# Rnaset2 Ribonuclease T2, Mus musculus [Q9CQ01]

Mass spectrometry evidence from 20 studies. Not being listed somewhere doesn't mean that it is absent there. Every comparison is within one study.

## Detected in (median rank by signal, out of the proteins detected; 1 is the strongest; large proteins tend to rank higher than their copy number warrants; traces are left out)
- cerebrospinal fluid	no. 390 of 660 (2 studies, 340 to 430)
- AML cells	no. 2000 of 5600 (1 study)
- preMegE bone marrow progenitors	no. 1700 of 4200 (1 study)
- preCFU-E bone marrow progenitors	no. 2100 of 4400 (1 study)
- cortical GFP-negative cells	no. 1800 of 3200 (1 study)
- preosteoclasts	no. 2500 of 5600 (1 study)
- kidney medullary cells	no. 2200 of 4200 (1 study)
- forepaw	no. 2100 of 3500 (1 study)
- peritoneal exudate cells	no. 2600 of 4700 (1 study)
- lymph node T cells	no. 3400 of 7000 (1 study)
- Ba/F3 cells	no. 2900 of 5300 (2 studies, 2700 to 3200)
- back skin	no. 2500 of 3600 (1 study)
- reprogrammed hepatocytes	no. 2500 of 3800 (1 study)
- cecum	no. 2800 of 4200 (1 study)
- peritoneal mast cells	no. 3200 of 4700 (1 study)
- embryonic fibroblasts	no. 4500 of 8800 (1 study)
- cerebral cortex	no. 4700 of 6800 (1 study)

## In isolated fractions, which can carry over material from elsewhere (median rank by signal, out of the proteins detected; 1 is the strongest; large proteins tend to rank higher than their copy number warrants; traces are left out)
- reprogrammed hepatocytes, culture medium	no. 350 of 1700 (1 study)

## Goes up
- insulin (10 nM, 6 h) vs untreated, in conditioned serum-free medium of differentiated C2C12 myotubes: 2.4x (n=5)
- A30P alpha-synuclein transgenic vs wild type, at 18 months of age, in cerebrospinal fluid of mice: 1.6x (n=6)
- 18 months vs 3 months of age, A30P transgenic, in cerebrospinal fluid of mice: 2x (n=6)
- AEP knockout vs wild type, in kidney lysosomal fractions of mice: 1.8x (n=3)

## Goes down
- 48 h of epiblast-like cell induction vs untreated, in mouse embryonic stem cells (E14TG2a) differentiated towards epiblast-like cells: 1.9x (n=4)
- ethanol vs untreated, in wild-type cells, in mouse kidney medullary (KM) cells: 3x (n=3)
- ethanol vs untreated, in Bbs4 knockout cells, in mouse kidney medullary (KM) cells: 2.7x (n=3)

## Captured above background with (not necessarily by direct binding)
- LysoTag (L+) lysosome IP vs control (L-) IP, in lysosome immunoprecipitates from liver of adult mice: 69x (n=3)